# ACTN2 (Actinin alpha 2), Felis catus

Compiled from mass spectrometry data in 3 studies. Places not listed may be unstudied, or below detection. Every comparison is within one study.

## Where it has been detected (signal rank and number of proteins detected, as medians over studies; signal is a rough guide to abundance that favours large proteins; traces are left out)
- heart [rank 8 of 530 (1 study)]
- skeletal muscle [rank 43 of 2100 (1 study)]
- brain [rank 250 of 1300 (1 study)]
- connective tissue [rank 1200 of 1800 (1 study)]